Title: Methanethiol oxidase (SELENBP1), Homo sapiens [Q13228] (entries 1 to 294 of 884)

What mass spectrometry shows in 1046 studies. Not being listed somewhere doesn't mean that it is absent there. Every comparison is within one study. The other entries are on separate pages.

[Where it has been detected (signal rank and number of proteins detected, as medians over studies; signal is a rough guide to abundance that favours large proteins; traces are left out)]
- mammary xenograft tumor (Homo sapiens with Mus musculus); rank 28 of 8100 (1 study)
- colon goblet cells; rank 38 of 6800 (1 study)
- reticulocytes; rank 17 of 1200 (1 study)
- bone marrow reticulocytes; rank 24 of 1700 (1 study)
- LNCaP AI cells; rank 48 of 6700 (1 study)
- colon mucosa; rank 42 of 3700 (4 studies, 25 to 160)
- hair shaft; rank 17 of 440 (3 studies, 15 to 40)
- red blood cells; rank 18 of 480 (8 studies, middle half 14 to 21)
- LNCaP cells; rank 58 of 5000 (8 studies, middle half 43 to 93)
- lymph node perfusate; rank 37 of 1500 (1 study)
- primary hepatocytes; rank 87 of 4900 (3 studies, 67 to 300)
- nasal epithelium ALI culture; rank 85 of 4300 (1 study)
- cerebral thrombus; rank 31 of 530 (1 study)
- thyroid gland; rank 85 of 4000 (3 studies, 30 to 110)
- GP2d cells; rank 110 of 6200 (1 study)
- bile; rank 67 of 2000 (2 studies, 61 to 73)
- nasal epithelium ALI culture (Homo sapiens with Severe acute respiratory syndrome coronavirus 2); rank 98 of 4300 (1 study)
- blood; rank 48 of 950 (3 studies, 29 to 54)
- subcutaneous adipose tissue; rank 88 of 3100 (4 studies, 42 to 140)
- feces; rank 39 of 610 (1 study)
- honeycomb cyst airway; rank 97 of 3500 (1 study)
- kidney tubulointerstitium; rank 140 of 6800 (1 study)
- colorectal adenoma; rank 120 of 5200 (2 studies, 45 to 190)
- seminal vesicle; rank 71 of 1800 (1 study)
- small airway; rank 91 of 2600 (1 study)
- choroid plexus organoids; rank 140 of 6300 (1 study)
- air-liquid interface bronchial epithelial cultures (Homo sapiens with Rhinovirus C); rank 79 of 1900 (1 study)
- colon; rank 120 of 4300 (9 studies, middle half 88 to 170)
- liver; rank 130 of 4700 (21 studies, middle half 88 to 180)
- tear fluid; rank 85 of 2100 (8 studies, middle half 67 to 110)
- thrombus; rank 78 of 1800 (2 studies, 56 to 100)
- tear fluid and conjunctival cells; rank 64 of 1100 (1 study)
- thyroid; rank 86 of 1900 (3 studies, 46 to 170)
- ocular surface; rank 80 of 1600 (1 study)
- visceral adipose tissue; rank 96 of 2300 (3 studies, 30 to 150)
- gut microbiome (microbial community with Homo sapiens); rank 59 of 790 (1 study)
- iris; rank 110 of 2800 (1 study)
- brown adipocytes; rank 120 of 3100 (1 study)
- TT cells; rank 190 of 8100 (1 study)
- skull bone marrow; rank 140 of 4300 (1 study)
- articular chondrocytes; rank 190 of 7200 (1 study)
- synovial membrane; rank 180 of 7000 (1 study)
- transplanted colon organoids; rank 150 of 4700 (1 study)
- stool microbiome (microbial community with Homo sapiens); rank 62 of 720 (1 study)
- hepatocytes; rank 140 of 3500 (7 studies, 100 to 330)
- bronchoalveolar lavage fluid; rank 100 of 1800 (5 studies, 85 to 760)
- nasopharyngeal swab (Homo sapiens with Severe acute respiratory syndrome coronavirus 2); rank 24 of 100 (1 study)
- cultured adipocytes; rank 180 of 6000 (1 study)
- upper respiratory tract swabs (Homo sapiens with Severe acute respiratory syndrome coronavirus 2); rank 84 of 1200 (1 study)
- dentate gyrus; rank 170 of 4900 (1 study)
- kidney cortex; rank 170 of 4600 (2 studies, 160 to 180)
- anterior lens capsule; rank 180 of 5500 (1 study)
- ovarian tumor; rank 220 of 7300 (3 studies, 200 to 570)
- kidney tubules; rank 190 of 5000 (1 study)
- lung; rank 150 of 3100 (11 studies, middle half 110 to 410)
- colorectal tumor; rank 170 of 4000 (5 studies, 69 to 330)
- prostate cancer organoids; rank 230 of 7100 (1 study)
- olfactory mucosa; rank 160 of 3300 (1 study)
- skull; rank 180 of 4200 (2 studies, 150 to 210)
- lymph node; rank 130 of 2000 (1 study)
- meninges; rank 150 of 2800 (2 studies, 100 to 200)
- brainstem; rank 180 of 4000 (1 study)
- jejunal mucosa; rank 240 of 6400 (1 study)
- ascending colon; rank 140 of 2300 (1 study)
- KURAMOCHI cells; rank 210 of 5100 (1 study)
- ileal surface epithelium; rank 98 of 1100 (1 study)
- HEL92.1.7 cells; rank 230 of 5800 (1 study)
- sweat; rank 93 of 920 (2 studies, 90 to 96)
- breast; rank 150 of 2300 (6 studies, 67 to 190)
- jejunal enterocytes; rank 240 of 6200 (1 study)
- cartilage chondrocytes; rank 170 of 3100 (1 study)
- tubulointerstitium; rank 110 of 1300 (1 study)
- right ventricle myocardium; rank 160 of 2600 (1 study)
- kidney; rank 170 of 2700 (10 studies, middle half 110 to 250)
- stool; rank 62 of 370 (1 study)
- nasal secretions; rank 120 of 1400 (1 study)
- metastatic pancreatic ductal adenocarcinoma tumor; rank 270 of 7000 (1 study)
- alveoli; rank 120 of 1400 (1 study)
- vertebra; rank 250 of 5700 (1 study)
- olfactory bulb; rank 180 of 3000 (2 studies, 160 to 200)
- articular cartilage; rank 200 of 3800 (2 studies, 140 to 270)
- retinal pigment epithelium; rank 290 of 7100 (1 study)
- ileum; rank 200 of 3500 (1 study)
- pelvis; rank 260 of 5400 (1 study)
- adipocytes; rank 220 of 3700 (2 studies, 130 to 310)
- epithelium overlying fibroblastic foci; rank 180 of 2500 (1 study)
- mural thrombus; rank 150 of 1700 (1 study)
- intestine; rank 180 of 2400 (2 studies, 18 to 340)
- rectal cancer; rank 240 of 4000 (1 study)
- breast tumor; rank 220 of 3200 (9 studies, middle half 150 to 320)
- MCF7-TR cells; rank 210 of 3100 (1 study)
- lung tumor; rank 270 of 4700 (5 studies, 190 to 1800)
- intervertebral disc; rank 140 of 1400 (1 study)
- temporal artery; rank 250 of 4200 (1 study)
- colon submucosa/wall; rank 210 of 3000 (1 study)
- endometrium; rank 250 of 4000 (1 study)
- soleus muscle; rank 270 of 4700 (2 studies, 230 to 310)
- glomerulus; rank 170 of 1800 (5 studies, 86 to 240)
- Ewing sarcoma cells; rank 340 of 7300 (1 study)
- prostate tumor xenograft; rank 160 of 1500 (1 study)
- tumor; rank 320 of 6200 (1 study)
- dermis; rank 190 of 2300 (3 studies, 120 to 400)
- MCF7 and T47D cells; rank 350 of 7400 (1 study)
- LS180 cells; rank 440 of 11000 (1 study)
- aortic valve; rank 260 of 3800 (1 study)
- distal colon; rank 170 of 1600 (1 study)
- infrarenal aorta; rank 210 of 2300 (1 study)
- mammary gland; rank 130 of 950 (1 study)
- meningioma; rank 140 of 1100 (3 studies, 67 to 160)
- nasal mucosa; rank 210 of 2400 (2 studies, 170 to 260)
- ovary; rank 260 of 3600 (2 studies, 240 to 280)
- thoracic aorta; rank 360 of 6800 (1 study)
- HepaRG cells; rank 210 of 2200 (3 studies, 21 to 300)
- premotor cortex; rank 270 of 3700 (1 study)
- pelvis bone marrow; rank 340 of 5500 (1 study)
- prostate; rank 230 of 2500 (5 studies, 80 to 750)
- lung airway cells; rank 180 of 1500 (1 study)
- proximal colon; rank 180 of 1600 (1 study)
- lung adenocarcinoma; rank 320 of 4800 (2 studies, 230 to 410)
- spleen; rank 270 of 3200 (1 study)
- liver metastasis; rank 400 of 7000 (1 study)
- surgical drain fluid; rank 200 of 1700 (1 study)
- exocrine pancreas; rank 360 of 5800 (2 studies)
- medulla oblongata; rank 260 of 2900 (1 study)
- SK-BR-3 cells; rank 370 of 5600 (3 studies, 65 to 570)
- entorhinal cortex; rank 350 of 4800 (1 study)
- carotid atherosclerotic plaque; rank 280 of 3000 (2 studies, 150 to 400)
- drain fluid; rank 200 of 1500 (1 study)
- appendix; rank 230 of 2000 (1 study)
- CA1 region of hippocampus; rank 380 of 5300 (1 study)
- mitral valve; rank 230 of 1900 (2 studies, 160 to 300)
- hepatocyte spheroids; rank 300 of 3200 (3 studies, 120 to 350)
- pheochromocytoma cells; rank 320 of 3600 (1 study)
- patient-derived tumoroids; rank 430 of 6600 (1 study)
- skeletal muscle; rank 250 of 2100 (17 studies, middle half 210 to 360)
- vertebral bone marrow; rank 150 of 760 (1 study)
- breast lobules; rank 160 of 900 (1 study)
- medulloblastoma tumor; rank 500 of 8300 (1 study)
- hippocampus; rank 350 of 4100 (4 studies, 300 to 890)
- left ventricle; rank 390 of 5000 (5 studies, 260 to 700)
- bronchial epithelial cells; rank 340 of 3700 (1 study)
- sonicate fluid; rank 250 of 1900 (2 studies, 150 to 350)
- iPSC-derived retinal pigment epithelium; rank 500 of 7600 (1 study)
- lung alveoli; rank 240 of 1700 (1 study)
- urinary bladder; rank 320 of 3100 (2 studies, 250 to 400)
- terminal ileum; rank 230 of 1500 (1 study)
- seminal plasma; rank 160 of 780 (1 study)
- differentiated neurons; rank 340 of 3200 (1 study)
- heart left ventricle; rank 340 of 3100 (5 studies, 300 to 440)
- femoral artery; rank 370 of 3600 (1 study)
- skin; rank 260 of 1800 (15 studies, middle half 220 to 370)
- cerebral cortex; rank 460 of 5500 (5 studies, 350 to 650)
- small intestine epithelium; rank 190 of 890 (1 study)
- vertebra bone marrow; rank 470 of 5400 (1 study)
- glomeruli; rank 260 of 1600 (3 studies, 150 to 550)
- dermal interstitial fluid; rank 230 of 1300 (1 study)
- occipital artery; rank 430 of 4200 (1 study)
- pancreas; rank 340 of 2600 (7 studies, 56 to 440)
- type 2 skeletal muscle fibers; rank 290 of 1900 (1 study)
- intracranial artery; rank 140 of 420 (1 study)
- type 1 skeletal muscle fibers; rank 290 of 1900 (1 study)
- infected red blood cells (Plasmodium falciparum with Homo sapiens); rank 290 of 1900 (1 study)
- melanoma; rank 580 of 7300 (3 studies, 420 to 1200)
- skin mast cells; rank 360 of 2900 (1 study)
- pancreatic neuroendocrine neoplasm; rank 570 of 7000 (1 study)
- pancreatic islets; rank 460 of 4700 (3 studies, 310 to 690)
- pancreatic stroma; rank 320 of 2000 (1 study)
- white matter; rank 360 of 2600 (5 studies, 140 to 470)
- perirhinal cortex; rank 490 of 4900 (1 study)
- medulloblastoma; rank 620 of 7700 (2 studies, 470 to 770)
- esophagus; rank 490 of 4600 (4 studies, 230 to 2100)
- skeletal muscle fibers; rank 340 of 2200 (7 studies, 250 to 740)
- anus; rank 370 of 2600 (1 study)
- adrenal gland; rank 580 of 6300 (3 studies, 360 to 1300)
- left atrial appendage; rank 350 of 2200 (1 study)
- stem cell-derived cardiomyocyte aggregates; rank 470 of 4000 (1 study)
- liver spheroids; rank 460 of 3700 (2 studies, 440 to 480)
- cartilage; rank 190 of 620 (1 study)
- sural nerve; rank 230 of 920 (1 study)
- ovarian carcinoma; rank 510 of 4400 (1 study)
- left atrium; rank 560 of 5300 (1 study)
- pleura; rank 580 of 5500 (1 study)
- uterosacral ligament; rank 230 of 870 (1 study)
- dental pulp; rank 230 of 870 (1 study)
- semen; rank 280 of 1300 (2 studies, 270 to 290)
- VCaP cells; rank 620 of 6300 (2 studies, 550 to 690)
- retina; rank 500 of 4100 (2 studies, 390 to 620)
- substantia nigra; rank 450 of 3200 (4 studies, 360 to 840)
- brain; rank 540 of 4500 (4 studies, 290 to 680)
- SW1463 cells; rank 750 of 8600 (1 study)
- parietal cortex; rank 500 of 3700 (1 study)
- myocardium; rank 440 of 2800 (1 study)
- lentoid bodies; rank 770 of 8700 (1 study)
- trigeminal ganglion; rank 400 of 2300 (1 study)
- right atrium; rank 600 of 5200 (2 studies, 560 to 640)
- frontal cortex; rank 500 of 3500 (6 studies, 180 to 740)
- fibroblastic foci; rank 380 of 2000 (2 studies, 210 to 550)
- urine; rank 310 of 1300 (10 studies, middle half 240 to 490)
- kidney perfusate; rank 160 of 310 (1 study)
- amygdala; rank 370 of 1700 (1 study)
- interventricular septum; rank 660 of 5400 (1 study)
- RERF-LC-KJ cells; rank 510 of 3300 (1 study)
- heart; rank 470 of 2800 (5 studies, 270 to 600)
- wound fluid; rank 250 of 750 (1 study)
- occipital cortex; rank 560 of 3800 (1 study)
- colorectal cancer organoids; rank 720 of 6200 (3 studies, 400 to 2900)
- pancreatic tumor; rank 660 of 5100 (4 studies, 530 to 840)
- metastatic tumor; rank 420 of 2100 (1 study)
- adrenal medulla; rank 460 of 2400 (1 study)
- peripheral nerve; rank 200 of 450 (1 study)
- abdominal aorta; rank 230 of 600 (1 study)
- Ewing sarcoma xenograft tumors (Homo sapiens with Mus musculus); rank 700 of 5600 (1 study)
- UPMD2 cells; rank 530 of 3200 (1 study)
- colon organoids; rank 550 of 3300 (3 studies, 480 to 1000)
- lymph; rank 150 of 250 (1 study)
- pericytes; rank 780 of 6500 (1 study)
- motor cortex; rank 530 of 3000 (1 study)
- testis; rank 600 of 3900 (2 studies, 410 to 790)
- peritoneum; rank 180 of 320 (1 study)
- coronary artery; rank 290 of 880 (1 study)
- feces (microbial community with Homo sapiens); rank 220 of 500 (4 studies, 27 to 1600)
- sputum; rank 300 of 960 (5 studies, 130 to 750)
- carotid artery; rank 350 of 1300 (2 studies, 240 to 460)
- dental pulp stem cells; rank 650 of 4400 (1 study)
- cerebellum; rank 610 of 3700 (5 studies, 420 to 960)
- temporal lobe; rank 620 of 3800 (1 study)
- skeletal muscle myotubes; rank 590 of 3400 (2 studies, 490 to 690)
- stem cell-derived islets; rank 690 of 4700 (1 study)
- right atrial appendage; rank 650 of 3900 (1 study)
- placenta; rank 410 of 1600 (3 studies, 400 to 840)
- GSC456 glioblastoma stem cells; rank 870 of 7000 (1 study)
- left ventricle myocardium; rank 540 of 2700 (3 studies, 260 to 620)
- mature scar; rank 400 of 1400 (1 study)
- pancreatic ductal adenocarcinoma xenograft (Homo sapiens with Mus musculus); rank 560 of 2800 (1 study)
- cerebrospinal fluid; rank 310 of 840 (24 studies, middle half 250 to 360)
- BT-474 cells; rank 810 of 5800 (4 studies, 450 to 1300)
- NB1 cells; rank 980 of 8300 (2 studies, 970 to 980)
- ReN-derived astrocytes; rank 520 of 2300 (1 study)
- mammary epithelial and breast cancer cell lines; rank 720 of 4300 (1 study)
- exocrine pancreas parenchyma; rank 550 of 2500 (1 study)
- cerebral arteries; rank 230 of 430 (1 study)
- liver microtissues; rank 400 of 1300 (1 study)
- uterine fluid; rank 550 of 2400 (1 study)
- pericytes (Homo sapiens with Human immunodeficiency virus 1 with Severe acute respiratory syndrome coronavirus 2); rank 910 of 6500 (1 study)
- 92-1 cells; rank 620 of 2900 (1 study)
- MRC-5 cells (Homo sapiens with Simian adenovirus Y25 with Severe acute respiratory syndrome coronavirus 2); rank 880 of 5900 (1 study)
- dorsolateral prefrontal cortex; rank 610 of 2800 (1 study)
- MCF-7 cells; rank 750 of 4200 (36 studies, middle half 560 to 1000)
- MDA-MB-415 cells; rank 740 of 4000 (1 study)
- aqueous humor; rank 360 of 940 (4 studies, 250 to 550)
- enteroids; rank 930 of 6300 (1 study)
- MRC-5 cells; rank 700 of 3500 (3 studies, 630 to 1800)
- iPSC-derived astrocytes (Homo sapiens with JC polyomavirus); rank 1000 of 7600 (1 study)
- municipal wastewater influent (microbial community with Homo sapiens); rank 1100 of 9000 (1 study)
- synovial fibroblasts; rank 760 of 4100 (2 studies, 360 to 1200)
- tonsil; rank 720 of 3600 (2 studies, 480 to 960)
- MDA-MB-468 cells; rank 900 of 5400 (4 studies, 520 to 1300)
- gingival crevicular fluid; rank 360 of 880 (1 study)
- breast milk; rank 260 of 460 (1 study)
- T47D cells; rank 800 of 4300 (8 studies, middle half 570 to 1100)
- adipose tissue mast cells; rank 670 of 3000 (1 study)
- valve interstitial cells; rank 1100 of 7600 (1 study)
- NCI-H660 cells; rank 1200 of 9500 (1 study)
- SNU-475 cells; rank 400 of 1000 (1 study)
- pericytes (Homo sapiens with Severe acute respiratory syndrome coronavirus 2); rank 1000 of 6500 (1 study)
- intervertebral disc (Homo sapiens with Mycobacterium tuberculosis); rank 470 of 1400 (1 study)
- brain capillary; rank 250 of 390 (1 study)
- gingival crevicular fluid (Homo sapiens with microbial community); rank 640 of 2500 (1 study)
- UPMM2 cells; rank 710 of 3000 (1 study)
- prefrontal cortex; rank 520 of 1600 (3 studies, 150 to 900)
- HT-29 cells; rank 1300 of 9100 (3 studies, 1000 to 1700)
- iPSC-derived podocytes; rank 770 of 3400 (1 study)
- Purkinje cells; rank 770 of 3400 (1 study)
- intestinal organoid monolayers (Homo sapiens with microbial community); rank 1100 of 6300 (1 study)
- placental villi (Homo sapiens with Zika virus); rank 760 of 3200 (1 study)
- alveolar type 2 epithelial cells; rank 690 of 2600 (1 study)
- umbilical artery; rank 300 of 500 (1 study)
- muscle-tendon tissue; rank 750 of 3000 (1 study)
- Caco-2 cells; rank 960 of 4900 (4 studies, 530 to 1700)
- gastric tumor tissue; rank 540 of 1500 (1 study)
- midbrain organoids; rank 1100 of 6300 (1 study)
- pancreatic β-like cell spheroids; rank 680 of 2400 (1 study)
- MFM223 and MDA-MB-231 cells; rank 1200 of 6900 (1 study)
- BT-20 cells; rank 1100 of 6000 (2 studies, 450 to 1800)
- cardiac microtissue; rank 820 of 3300 (1 study)
- melanoma tumor; rank 740 of 2700 (1 study)
- cancer-associated fibroblasts; rank 1200 of 6700 (2 studies, 720 to 1600)
- bronchoalveolar lavage fluid (Homo sapiens with Severe acute respiratory syndrome coronavirus 2); rank 380 of 720 (1 study)
- skin-derived mast cells; rank 910 of 4100 (1 study)
- outer annulus fibrosus; rank 560 of 1500 (1 study)
- neuroepithelial stem cells; rank 820 of 3200 (1 study)
- gingival fibroblasts (Homo sapiens with Human alphaherpesvirus 1); rank 1000 of 5200 (1 study)
- paraganglioma; rank 860 of 3500 (1 study)
- Hep3B2.1-7 cells; rank 1200 of 6600 (1 study)